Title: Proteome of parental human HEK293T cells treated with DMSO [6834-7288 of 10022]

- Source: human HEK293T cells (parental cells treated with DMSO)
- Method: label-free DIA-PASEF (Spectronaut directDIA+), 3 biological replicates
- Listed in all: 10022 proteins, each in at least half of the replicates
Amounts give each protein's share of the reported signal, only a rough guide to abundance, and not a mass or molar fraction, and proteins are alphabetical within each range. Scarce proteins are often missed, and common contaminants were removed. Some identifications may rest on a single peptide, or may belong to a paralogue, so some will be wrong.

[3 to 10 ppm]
gene name	accession	protein name
ABAT	P80404	4-aminobutyrate aminotransferase, mitochondrial
ABHD5	Q8WTS1	1-acylglycerol-3-phosphate O-acyltransferase ABHD5
ABTB3	A6QL63	Ankyrin repeat- and BTB/POZ domain-containing protein 3
ACADL	P28330	Long-chain specific acyl-CoA dehydrogenase, mitochondrial
ADAM15	Q13444	Disintegrin and metalloproteinase domain-containing protein 15
ADAMTS1	Q9UHI8	A disintegrin and metalloproteinase with thrombospondin motifs 1
ADARB1	P78563	Double-stranded RNA-specific editase 1
ADAT2	Q7Z6V5	tRNA-specific adenosine deaminase 2
ADCY9	O60503	Adenylate cyclase type 9
ADGRL1	O94910	Adhesion G protein-coupled receptor L1
ADNP2	Q6IQ32	Activity-dependent neuroprotector homeobox protein 2
AFF1	P51825	AF4/FMR2 family member 1
AGFG2	O95081	Arf-GAP domain and FG repeat-containing protein 2
AHCYL2	Q96HN2	Adenosylhomocysteinase 3
AIRIM	Q9NX04	AFG2-interacting ribosome maturation factor
ALDH1L1	O75891	Cytosolic 10-formyltetrahydrofolate dehydrogenase
ALKBH7	Q9BT30	Alpha-ketoglutarate-dependent dioxygenase alkB homolog 7, mitochondrial
ANAPC15	P60006	Anaphase-promoting complex subunit 15
ANKRD12	Q6UB98	Ankyrin repeat domain-containing protein 12
ANKRD27	Q96NW4	Ankyrin repeat domain-containing protein 27
ANXA1	P04083	Annexin A1
AP1AR	Q63HQ0	AP-1 complex-associated regulatory protein
AP1S3	Q96PC3	AP-1 complex subunit sigma-3
APBA2	Q99767	Amyloid-beta A4 precursor protein-binding family A member 2
APOBEC3B	Q9UH17	DNA dC->dU-editing enzyme APOBEC-3B
ARFGEF3	Q5TH69	Brefeldin A-inhibited guanine nucleotide-exchange protein 3
ARFRP1	Q13795	ADP-ribosylation factor-related protein 1
ARHGAP10	A1A4S6	Rho GTPase-activating protein 10
ARHGEF11	O15085	Rho guanine nucleotide exchange factor 11
ARHGEF3	Q9NR81	Rho guanine nucleotide exchange factor 3
ARHGEF40	Q8TER5	Rho guanine nucleotide exchange factor 40
ARMCX5	Q6P1M9	Armadillo repeat-containing X-linked protein 5
ASL	P04424	Argininosuccinate lyase
ATE1	O95260	Arginyl-tRNA--protein transferase 1
ATF6	P18850	Cyclic AMP-dependent transcription factor ATF-6 alpha
ATG12	O94817	Ubiquitin-like protein ATG12
ATP11B	Q9Y2G3	Phospholipid-transporting ATPase IF
ATXN7	O15265	Ataxin-7
B3GALNT2	Q8NCR0	UDP-GalNAc:beta-1,3-N-acetylgalactosaminyltransferase 2
B3GNTL1	Q67FW5	Queuosine-tRNA galactosyltransferase
BBS1	Q8NFJ9	BBSome complex member BBS1
BCL2L2	Q92843	Bcl-2-like protein 2
BIN3	Q9NQY0	Bridging integrator 3
BLOC1S6	Q9UL45	Biogenesis of lysosome-related organelles complex 1 subunit 6
BRCA2	P51587	Breast cancer type 2 susceptibility protein
BRMS1	Q9HCU9	Breast cancer metastasis-suppressor 1
BSCL2	Q96G97	Seipin
BTBD9	Q96Q07	BTB/POZ domain-containing protein 9
BTD	P43251	Biotinidase
BTG1	P62324	Protein BTG1
BTRC	Q9Y297	F-box/WD repeat-containing protein 1A
C1orf167	Q5SNV9	Uncharacterized protein C1orf167
C3orf33	Q6P1S2	Protein C3orf33
CABLES1	Q8TDN4	CDK5 and ABL1 enzyme substrate 1
CADPS2	Q86UW7	Calcium-dependent secretion activator 2
CBLB	Q13191	E3 ubiquitin-protein ligase CBL-B
CC2D2A	Q9P2K1	Coiled-coil and C2 domain-containing protein 2A
CCDC106	Q9BWC9	Coiled-coil domain-containing protein 106
CCDC28B	Q9BUN5	Coiled-coil domain-containing protein 28B
CCDC91	Q7Z6B0	Coiled-coil domain-containing protein 91
CCHCR1	Q8TD31	Coiled-coil alpha-helical rod protein 1
CCNT2	O60583	Cyclin-T2
CCNYL1	Q8N7R7	Cyclin-Y-like protein 1
CD109	Q6YHK3	CD109 antigen
CDAN1	Q8IWY9	Codanin-1
CDC37L1	Q7L3B6	Hsp90 co-chaperone Cdc37-like 1
CDC42EP2	O14613	Cdc42 effector protein 2
CDC42SE2	Q9NRR3	CDC42 small effector protein 2
CDPF1	Q6NVV7	Cysteine-rich DPF motif domain-containing protein 1
CEBPA	P49715	CCAAT/enhancer-binding protein alpha
CEBPB	P17676	CCAAT/enhancer-binding protein beta
CECR2	Q9BXF3	Chromatin remodeling regulator CECR2
CENATAC	Q86UT8	Centrosomal AT-AC splicing factor
CENPA	P49450	Histone H3-like centromeric protein A
CENPN	Q96H22	Centromere protein N
CENPS	Q8N2Z9	Centromere protein S
CEP57	Q86XR8	Centrosomal protein of 57 kDa
CEP72	Q9P209	Centrosomal protein of 72 kDa
CEP95	Q96GE4	Centrosomal protein of 95 kDa
CES3	Q6UWW8	Carboxylesterase 3
CFAP97	Q9P2B7	Cilia- and flagella-associated protein 97
CHD6	Q8TD26	Chromodomain-helicase-DNA-binding protein 6
CHST10	O43529	Carbohydrate sulfotransferase 10
CIR1	Q86X95	Corepressor interacting with RBPJ 1
CLMN	Q96JQ2	Calmin
CLN3	Q13286	Battenin
COL10A1	Q03692	Collagen alpha-1(X) chain
COL1A1	P02452	Collagen alpha-1(I) chain
COL4A2	P08572	Collagen alpha-2(IV) chain
COL6A2	P12110	Collagen alpha-2(VI) chain
CORO2A	Q92828	Coronin-2A
CPTP	Q5TA50	Ceramide-1-phosphate transfer protein
CSNK1G2	P78368	Casein kinase I isoform gamma-2
CSPP1	Q1MSJ5	Centrosome and spindle pole-associated protein 1
CYB561D2	O14569	Transmembrane reductase CYB561D2
CYP2S1	Q96SQ9	Cytochrome P450 2S1
CYREN	Q9BWK5	Cell cycle regulator of non-homologous end joining
CYSTM1	Q9H1C7	Cysteine-rich and transmembrane domain-containing protein 1
CYTH1	Q15438	Cytohesin-1
DAB2IP	Q5VWQ8	Disabled homolog 2-interacting protein
DCLK1	O15075	Serine/threonine-protein kinase DCLK1
DENND4B	O75064	DENN domain-containing protein 4B
DENND5B	Q6ZUT9	DENN domain-containing protein 5B
DEPDC1B	Q8WUY9	DEP domain-containing protein 1B
DGKE	P52429	Diacylglycerol kinase epsilon
DGLUCY	Q7Z3D6	D-glutamate cyclase, mitochondrial
DHRS1	Q96LJ7	Dehydrogenase/reductase SDR family member 1
DMWD	Q09019	Dystrophia myotonica WD repeat-containing protein
DNAJC30	Q96LL9	DnaJ homolog subfamily C member 30, mitochondrial
DNAL1	Q4LDG9	Dynein axonemal light chain 1
DNLZ	Q5SXM8	DNL-type zinc finger protein
DOCK6	Q96HP0	Dedicator of cytokinesis protein 6
DOK1	Q99704	Docking protein 1
DPP8	Q6V1X1	Dipeptidyl peptidase 8
DPY19L3	Q6ZPD9	Protein C-mannosyl-transferase DPY19L3
DRAM2	Q6UX65	DNA damage-regulated autophagy modulator protein 2
DSTYK	Q6XUX3	Dual serine/threonine and tyrosine protein kinase
DYNLT2B	Q8WW35	Dynein light chain Tctex-type protein 2B
E2F6	O75461	Transcription factor E2F6
EEF1AKMT1	Q8WVE0	EEF1A lysine methyltransferase 1
EFNB2	P52799	Ephrin-B2
EPB41L1	Q9H4G0	Band 4.1-like protein 1
EPHX4	Q8IUS5	Epoxide hydrolase 4
ERBB2	P04626	Receptor tyrosine-protein kinase erbB-2
ERO1B	Q86YB8	ERO1-like protein beta
ERVK-7	P63130	Endogenous retrovirus group K member 7 Gag polyprotein
ESCO1	Q5FWF5	N-acetyltransferase ESCO1
ESRRA	P11474	Steroid hormone receptor ERR1
ESRRB	O95718	Steroid hormone receptor ERR2
EXTL3	O43909	Exostosin-like 3
EYA4	O95677	Protein phosphatase EYA4
FAHD2B	Q6P2I3	Oxaloacetate tautomerase FAHD2B, mitochondrial
FAM107B	Q9H098	Protein FAM107B
FAM193B	Q96PV7	Protein FAM193B
FAM199X	Q6PEV8	Protein FAM199X
FAM204A	Q9H8W3	Protein FAM204A
FAM234A	Q9H0X4	Protein FAM234A
FANCB	Q8NB91	Fanconi anemia group B protein
FANCG	O15287	Fanconi anemia group G protein
FBLN1	P23142	Fibulin-1
FBN2	P35556	Fibrillin-2
FBXL6	Q8N531	F-box/LRR-repeat protein 6
FBXO17	Q96EF6	F-box only protein 17
FGD1	P98174	FYVE, RhoGEF and PH domain-containing protein 1
FIGN	Q5HY92	Fidgetin
FNDC3B	Q53EP0	Fibronectin type III domain-containing protein 3B
FOXO3B	A0A2Z4LIS9	Forkhead box protein O3B
FZD7	O75084	Frizzled-7
FZR1	Q9UM11	Fizzy-related protein homolog
GALNT11	Q8NCW6	Polypeptide N-acetylgalactosaminyltransferase 11
GATA4	P43694	Transcription factor GATA-4
GBA2	Q9HCG7	Non-lysosomal glucosylceramidase
GEMIN7	Q9H840	Gem-associated protein 7
GIGYF1	O75420	GRB10-interacting GYF protein 1
GINM1	Q9NU53	Glycoprotein integral membrane protein 1
GNA12	Q03113	Guanine nucleotide-binding protein subunit alpha-12
GPATCH1	Q9BRR8	G patch domain-containing protein 1
GPM6A	P51674	Neuronal membrane glycoprotein M6-a
GSDME	O60443	Gasdermin-E
HAUS1	Q96CS2	HAUS augmin-like complex subunit 1
HCFC2	Q9Y5Z7	Host cell factor 2
HDAC4	P56524	Histone deacetylase 4
HIGD2A	Q9BW72	HIG1 domain family member 2A, mitochondrial
HMBOX1	Q6NT76	Homeobox-containing protein 1
HS6ST2	Q96MM7	Heparan-sulfate 6-O-sulfotransferase 2
HSF2	Q03933	Heat shock factor protein 2
HSPBAP1	Q96EW2	HSPB1-associated protein 1
HYI	Q5T013	Putative hydroxypyruvate isomerase
ICA1	Q05084	Islet cell autoantigen 1
IFT122	Q9HBG6	Intraflagellar transport protein 122 homolog
IFT70B	Q8N4P2	Intraflagellar transport protein 70B
IFT80	Q9P2H3	Intraflagellar transport protein 80 homolog
IGFBP2	P18065	Insulin-like growth factor-binding protein 2
ING4	Q9UNL4	Inhibitor of growth protein 4
INO80	Q9ULG1	Chromatin-remodeling ATPase INO80
INPP5A	Q14642	Inositol polyphosphate-5-phosphatase A
INPP5J	Q15735	Phosphatidylinositol 4,5-bisphosphate 5-phosphatase A
INSR	P06213	Insulin receptor
INTS15	Q96N11	Integrator complex subunit 15
INVS	Q9Y283	Inversin
IQCJ-SCHIP1/SCHIP1	B3KU38	IQCJ-SCHIP1 readthrough transcript protein
ITM2B	Q9Y287	Integral membrane protein 2B
JARID2	Q92833	Protein Jumonji
JUND	P17535	Transcription factor JunD
KALRN	O60229	Kalirin
KANSL1	Q7Z3B3	KAT8 regulatory NSL complex subunit 1
KBTBD2	Q8IY47	Kelch repeat and BTB domain-containing protein 2
KCMF1	Q9P0J7	E3 ubiquitin-protein ligase KCMF1
KCTD17	Q8N5Z5	BTB/POZ domain-containing protein KCTD17
KDM6B	O15054	Lysine-specific demethylase 6B
KHK	P50053	Ketohexokinase
KIF16B	Q96L93	Kinesin-like protein KIF16B
KIF5A	Q12840	Kinesin heavy chain isoform 5A
KLHL13	Q9P2N7	Kelch-like protein 13
KPTN	Q9Y664	KICSTOR complex protein kaptin
LAPTM4A	Q15012	Lysosomal-associated transmembrane protein 4A
LARP1B	Q659C4	La-related protein 1B
LGALS1	P09382	Galectin-1
LIAT1	Q6ZQX7	Protein LIAT1
LIPT2	A6NK58	Octanoyl-[acyl-carrier-protein]:protein N-octanoyltransferase LIPT2, mitochondrial
LMBRD1	Q9NUN5	Lysosomal cobalamin transport escort protein LMBD1
LMO4	P61968	LIM domain transcription factor LMO4
LPIN1	Q14693	Phosphatidate phosphatase LPIN1
LPIN3	Q9BQK8	Phosphatidate phosphatase LPIN3
LRFN1	Q9P244	Leucine-rich repeat and fibronectin type III domain-containing protein 1
LRIF1	Q5T3J3	Ligand-dependent nuclear receptor-interacting factor 1
LRP6	O75581	Low-density lipoprotein receptor-related protein 6
LYSMD2	Q8IV50	LysM and putative peptidoglycan-binding domain-containing protein 2
MAB21L1	Q13394	Putative nucleotidyltransferase MAB21L1
MADD	Q8WXG6	MAP kinase-activating death domain protein
MAP3K21	Q5TCX8	Mitogen-activated protein kinase kinase kinase 21
MAPK6	Q16659	Mitogen-activated protein kinase 6
MARCHF6	O60337	E3 ubiquitin-protein ligase MARCHF6
MBD2	Q9UBB5	Methyl-CpG-binding domain protein 2
MCFD2	Q8NI22	Multiple coagulation factor deficiency protein 2
MED13L	Q71F56	Mediator of RNA polymerase II transcription subunit 13-like
MED7	O43513	Mediator of RNA polymerase II transcription subunit 7
MELTF	P08582	Melanotransferrin
MERTK	Q12866	Tyrosine-protein kinase Mer
METAP1D	Q6UB28	Methionine aminopeptidase 1D, mitochondrial
METTL18	O95568	Histidine protein methyltransferase 1 homolog
METTL25	Q8N6Q8	Probable methyltransferase-like protein 25
METTL6	Q8TCB7	tRNA N(3)-cytidine methyltransferase METTL6
MEX3D	Q86XN8	RNA-binding protein MEX3D
MITD1	Q8WV92	MIT domain-containing protein 1
MLF1	P58340	Myeloid leukemia factor 1
MLXIP	Q9HAP2	MLX-interacting protein
MNX1	P50219	Motor neuron and pancreas homeobox protein 1
MORC4	Q8TE76	MORC family CW-type zinc finger protein 4
MRFAP1	Q9Y605	MORF4 family-associated protein 1
MSL1	Q68DK7	Male-specific lethal 1 homolog
MT-ND3	P03897	NADH-ubiquinone oxidoreductase chain 3
MTFMT	Q96DP5	Methionyl-tRNA formyltransferase, mitochondrial
MTHFSD	Q2M296	Methenyltetrahydrofolate synthase domain-containing protein
MTMR10	Q9NXD2	Myotubularin-related protein 10
MYORG	Q6NSJ0	Myogenesis-regulating glycosidase
N4BP3	O15049	NEDD4-binding protein 3
NAA80	Q93015	N-alpha-acetyltransferase 80
NAAA	Q02083	N-acylethanolamine-hydrolyzing acid amidase
NAGA	P17050	Alpha-N-acetylgalactosaminidase
NBR1	Q14596	Next to BRCA1 gene 1 protein
NDOR1	Q9UHB4	NADPH-dependent diflavin oxidoreductase 1
NECTIN1	Q15223	Nectin-1
NECTIN3	Q9NQS3	Nectin-3
NET1	Q7Z628	Neuroepithelial cell-transforming gene 1 protein
NFATC4	Q14934	Nuclear factor of activated T-cells, cytoplasmic 4
NKAPD1	Q6ZUT1	Uncharacterized protein NKAPD1
NMNAT1	Q9HAN9	Nicotinamide/nicotinic acid mononucleotide adenylyltransferase 1
NOL4	O94818	Nucleolar protein 4
NOTCH3	Q9UM47	Neurogenic locus notch homolog protein 3
NPRL3	Q12980	GATOR1 complex protein NPRL3
NR2C2	P49116	Nuclear receptor subfamily 2 group C member 2
NRP2	O60462	Neuropilin-2
NSUN3	Q9H649	tRNA (cytosine(34)-C(5))-methyltransferase, mitochondrial
NTAN1	Q96AB6	Protein N-terminal asparagine amidohydrolase
NTAQ1	Q96HA8	Protein N-terminal glutamine amidohydrolase
OGDHL	Q9ULD0	2-oxoglutarate dehydrogenase-like, mitochondrial
OSCP1	Q8WVF1	Protein OSCP1
OTUB2	Q96DC9	Ubiquitin thioesterase OTUB2
OTUD3	Q5T2D3	OTU domain-containing protein 3
PAM	P19021	Peptidyl-glycine alpha-amidating monooxygenase
PARP16	Q8N5Y8	Protein mono-ADP-ribosyltransferase PARP16
PARP4	Q9UKK3	Protein mono-ADP-ribosyltransferase PARP4
PARP9	Q8IXQ6	Protein mono-ADP-ribosyltransferase PARP9
PATJ	Q8NI35	InaD-like protein
PAX6	P26367	Paired box protein Pax-6
PBLD	P30039	Phenazine biosynthesis-like domain-containing protein
PCMTD2	Q9NV79	Protein-L-isoaspartate O-methyltransferase domain-containing protein 2
PCNX3	Q9H6A9	Pecanex-like protein 3
PCSK6	P29122	Proprotein convertase subtilisin/kexin type 6
PDE3B	Q13370	cGMP-inhibited 3',5'-cyclic phosphodiesterase 3B
PDP2	Q9P2J9	[Pyruvate dehydrogenase [acetyl-transferring]]-phosphatase 2, mitochondrial
PDSS1	Q5T2R2	All trans-polyprenyl-diphosphate synthase PDSS1
PEX26	Q7Z412	Peroxisome assembly protein 26
PEX6	Q13608	Peroxisomal ATPase PEX6
PHC3	Q8NDX5	Polyhomeotic-like protein 3
PHLDB3	Q6NSJ2	Pleckstrin homology-like domain family B member 3
PICK1	Q9NRD5	PRKCA-binding protein
PKMYT1	Q99640	Membrane-associated tyrosine- and threonine-specific cdc2-inhibitory kinase
PKNOX2	Q96KN3	Homeobox protein PKNOX2
PLCD3	Q8N3E9	1-phosphatidylinositol 4,5-bisphosphate phosphodiesterase delta-3
PLD2	O14939	Phospholipase D2
PLEKHA8	Q96JA3	Pleckstrin homology domain-containing family A member 8
PLEKHJ1	Q9NW61	Pleckstrin homology domain-containing family J member 1
PLEKHM2	Q8IWE5	Pleckstrin homology domain-containing family M member 2
POC5	Q8NA72	Centrosomal protein POC5
POLE4	Q9NR33	DNA polymerase epsilon subunit 4
PPP1R12C	Q9BZL4	Protein phosphatase 1 regulatory subunit 12C
PPP1R13B	Q96KQ4	Apoptosis-stimulating of p53 protein 1
PPP1R14A	Q96A00	Protein phosphatase 1 regulatory subunit 14A
PRKCZ	Q05513	Protein kinase C zeta type
PRR14	Q9BWN1	Proline-rich protein 14
PSEN2	P49810	Presenilin-2
PSMC3IP	Q9P2W1	Homologous-pairing protein 2 homolog
PXDN	Q92626	Peroxidasin homolog
RAB11FIP2	Q7L804	Rab11 family-interacting protein 2
RAB3C	Q96E17	Ras-related protein Rab-3C
RANBP17	Q9H2T7	Ran-binding protein 17
RASSF1	Q9NS23	Ras association domain-containing protein 1
RASSF2	P50749	Ras association domain-containing protein 2
RASSF8	Q8NHQ8	Ras association domain-containing protein 8
RBM47	A0AV96	RNA-binding protein 47
RFWD3	Q6PCD5	E3 ubiquitin-protein ligase RFWD3
RFX7	Q2KHR2	DNA-binding protein RFX7
RFXAP	O00287	Regulatory factor X-associated protein
RGP1	Q92546	RAB6A-GEF complex partner protein 2
RHOB	P62745	Rho-related GTP-binding protein RhoB
RIC1	Q4ADV7	Guanine nucleotide exchange factor subunit RIC1
RIMS4	Q9H426	Regulating synaptic membrane exocytosis protein 4
RMI2	Q96E14	RecQ-mediated genome instability protein 2
RNASEL	Q05823	2-5A-dependent ribonuclease
RNF121	Q9H920	E3 ubiquitin ligase RNF121
RNF168	Q8IYW5	E3 ubiquitin-protein ligase RNF168
RNF216	Q9NWF9	E3 ubiquitin-protein ligase RNF216
RNF31	Q96EP0	E3 ubiquitin-protein ligase RNF31
RNF8	O76064	E3 ubiquitin-protein ligase RNF8
ROR1	Q01973	Inactive tyrosine-protein kinase transmembrane receptor ROR1
RPS6KA4	O75676	Ribosomal protein S6 kinase alpha-4
RPUSD1	Q9UJJ7	RNA pseudouridylate synthase domain-containing protein 1
RSPRY1	Q96DX4	RING finger and SPRY domain-containing protein 1
RTL6	Q6ICC9	Retrotransposon Gag-like protein 6
RTN1	Q16799	Reticulon-1
SAMD4A	Q9UPU9	Protein Smaug homolog 1
SAPCD2	Q86UD0	Suppressor APC domain-containing protein 2
SCAI	Q8N9R8	Protein SCAI
SCAP	Q12770	Sterol regulatory element-binding protein cleavage-activating protein
SCARF2	Q96GP6	Scavenger receptor class F member 2
SDC4	P31431	Syndecan-4
SDHAF3	Q9NRP4	Succinate dehydrogenase assembly factor 3, mitochondrial
SEMA6A	Q9H2E6	Semaphorin-6A
SENP5	Q96HI0	Sentrin-specific protease 5
SEPTIN5	Q99719	Septin-5
SERF1A	O75920	Small EDRK-rich factor 1
SETD5	Q9C0A6	Histone-lysine N-methyltransferase SETD5
SGK3	Q96BR1	Serine/threonine-protein kinase Sgk3
SH3BP1	Q9Y3L3	SH3 domain-binding protein 1
SH3D19	Q5HYK7	SH3 domain-containing protein 19
SLC25A43	Q8WUT9	Solute carrier family 25 member 43
SLC25A44	Q96H78	Solute carrier family 25 member 44
SLC30A5	Q8TAD4	Proton-coupled zinc antiporter SLC30A5
SLC35A3	Q9Y2D2	UDP-N-acetylglucosamine transporter
SLC39A1	Q9NY26	Zinc transporter ZIP1
SLC44A2	Q8IWA5	Choline transporter-like protein 2
SLC46A1	Q96NT5	Proton-coupled folate transporter
SLC9A1	P19634	Sodium/hydrogen exchanger 1
SMCR8	Q8TEV9	Guanine nucleotide exchange protein SMCR8
SMPDL3A	Q92484	Cyclic GMP-AMP phosphodiesterase SMPDL3A
SMTN	P53814	Smoothelin
SMYD4	Q8IYR2	Protein-lysine N-methyltransferase SMYD4
SNX24	Q9Y343	Sorting nexin-24
SOWAHC	Q53LP3	Ankyrin repeat domain-containing protein SOWAHC
SOX21	Q9Y651	Transcription factor SOX-21
SP1	P08047	Transcription factor Sp1
SPARC	P09486	SPARC
SPINT2	O43291	Kunitz-type protease inhibitor 2
SPPL2B	Q8TCT7	Signal peptide peptidase-like 2B
SPRTN	Q9H040	DNA-dependent metalloprotease SPRTN
SPRYD3	Q8NCJ5	SPRY domain-containing protein 3
SRGAP1	Q7Z6B7	SLIT-ROBO Rho GTPase-activating protein 1
SSBP3	Q9BWW4	Single-stranded DNA-binding protein 3
STK11	Q15831	Serine/threonine-protein kinase STK11
STRADA	Q7RTN6	STE20-related kinase adapter protein alpha
SUCO	Q9UBS9	SUN domain-containing ossification factor
SUMF1	Q8NBK3	Formylglycine-generating enzyme
SVIL	O95425	Supervillin
TAF1A	Q15573	TATA box-binding protein-associated factor RNA polymerase I subunit A
TAP2	Q03519	Antigen peptide transporter 2
TATDN2	Q93075	3'-5' RNA nuclease TATDN2
TBX1	O43435	T-box transcription factor TBX1
TCP11L2	Q8N4U5	T-complex protein 11-like protein 2
TECPR2	O15040	Tectonin beta-propeller repeat-containing protein 2
TENM3	Q9P273	Teneurin-3
TERF1	P54274	Telomeric repeat-binding factor 1
TESC	Q96BS2	Calcineurin B homologous protein 3
TET1	Q8NFU7	Methylcytosine dioxygenase TET1
TET2	Q6N021	Methylcytosine dioxygenase TET2
TEX2	Q8IWB9	Testis-expressed protein 2
TEX30	Q5JUR7	Testis-expressed protein 30
TGDS	O95455	dTDP-D-glucose 4,6-dehydratase
TGFBR1	P36897	TGF-beta receptor type-1
TGIF2	Q9GZN2	Homeobox protein TGIF2
THAP4	Q8WY91	Peroxynitrite isomerase THAP4
TICRR	Q7Z2Z1	Treslin
TM7SF3	Q9NS93	Transmembrane 7 superfamily member 3
TMEM102	Q8N9M5	Transmembrane protein 102
TMEM104	Q8NE00	Transmembrane protein 104
TMEM167B	Q9NRX6	Protein kish-B
TMEM168	Q9H0V1	Transmembrane protein 168
TMEM175	Q9BSA9	Endosomal/lysosomal proton channel TMEM175
TMEM254	Q8TBM7	Transmembrane protein 254
TMEM256	Q8N2U0	Transmembrane protein 256
TMEM68	Q96MH6	DGAT1/2-independent enzyme synthesizing storage lipids
TMSB15A/TMSB15B/TMSB15C	P0CG34	Thymosin beta-15A
TMUB2	Q71RG4	Transmembrane and ubiquitin-like domain-containing protein 2
TNFAIP3	P21580	Tumor necrosis factor alpha-induced protein 3
TNFRSF10D	Q9UBN6	Tumor necrosis factor receptor superfamily member 10D
TNS3	Q68CZ2	Tensin-3
TOPORS	Q9NS56	E3 ubiquitin-protein ligase Topors
TPGS1	Q6ZTW0	Tubulin polyglutamylase complex subunit 1
TRAPPC10	P48553	Trafficking protein particle complex subunit 10
TRDMT1	O14717	tRNA (cytosine(38)-C(5))-methyltransferase
TRIM21	P19474	E3 ubiquitin-protein ligase TRIM21
TRIM41	Q8WV44	E3 ubiquitin-protein ligase TRIM41
TRIM56	Q9BRZ2	E3 ubiquitin-protein ligase TRIM56
TRPT1	Q86TN4	tRNA 2'-phosphotransferase 1
TSC22D3	Q99576	TSC22 domain family protein 3
TSPAN15	O95858	Tetraspanin-15
TSPYL2	Q9H2G4	Testis-specific Y-encoded-like protein 2
TTC8	Q8TAM2	Tetratricopeptide repeat protein 8
TUBD1	Q9UJT1	Tubulin delta chain
TUFT1	Q9NNX1	Tuftelin
TYK2	P29597	Non-receptor tyrosine-protein kinase TYK2
UBB/UBC	P0CG47	Polyubiquitin-B
UBE2F	Q969M7	NEDD8-conjugating enzyme UBE2F
UBE3B	Q7Z3V4	Ubiquitin-protein ligase E3B
UBR3	Q6ZT12	E3 ubiquitin-protein ligase UBR3
UBTD1	Q9HAC8	Ubiquitin domain-containing protein 1
UBXN8	O00124	UBX domain-containing protein 8
UGCG	Q16739	Ceramide glucosyltransferase
UGGT2	Q9NYU1	UDP-glucose:glycoprotein glucosyltransferase 2
ULK1	O75385	Serine/threonine-protein kinase ULK1
UPP1	Q16831	Uridine phosphorylase 1
UTP23	Q9BRU9	rRNA-processing protein UTP23 homolog
VPS37A	Q8NEZ2	Vacuolar protein sorting-associated protein 37A
VPS54	Q9P1Q0	Vacuolar protein sorting-associated protein 54
WDR20	Q8TBZ3	WD repeat-containing protein 20
WWOX	Q9NZC7	WW domain-containing oxidoreductase
XK	P51811	Endoplasmic reticulum membrane adapter protein XK
XPA	P23025	DNA repair protein complementing XP-A cells
XPR1	Q9UBH6	Solute carrier family 53 member 1
YAE1	Q9NRH1	Protein YAE1 homolog
ZBED5	Q49AG3	Zinc finger BED domain-containing protein 5
ZBTB1	Q9Y2K1	Zinc finger and BTB domain-containing protein 1
ZBTB14	O43829	Zinc finger and BTB domain-containing protein 14
ZBTB2	Q8N680	Zinc finger and BTB domain-containing protein 2
ZBTB43	O43298	Zinc finger and BTB domain-containing protein 43
ZDHHC20	Q5W0Z9	Palmitoyltransferase ZDHHC20
ZDHHC5	Q9C0B5	Palmitoyltransferase ZDHHC5
ZDHHC6	Q9H6R6	Palmitoyltransferase ZDHHC6
ZDHHC7	Q9NXF8	Palmitoyltransferase ZDHHC7
ZFX	P17010	Zinc finger X-chromosomal protein
ZFYVE9	O95405	Zinc finger FYVE domain-containing protein 9
ZKSCAN1	P17029	Zinc finger protein with KRAB and SCAN domains 1
ZKSCAN3	Q9BRR0	Zinc finger protein with KRAB and SCAN domains 3
ZNF214	Q9UL59	Zinc finger protein 214
ZNF316	A6NFI3	Zinc finger protein 316
ZNF451	Q9Y4E5	E3 SUMO-protein ligase ZNF451
ZNF483	Q8TF39	Zinc finger protein 483
ZNF581	Q9P0T4	Zinc finger protein 581
ZNF724	A8MTY0	Zinc finger protein 724
ZNF771	Q7L3S4	Zinc finger protein 771
ZNF8	P17098	Zinc finger protein 8
ZNRF2	Q8NHG8	E3 ubiquitin-protein ligase ZNRF2
ZXDC	Q2QGD7	Zinc finger protein ZXDC
ZZZ3	Q8IYH5	ZZ-type zinc finger-containing protein 3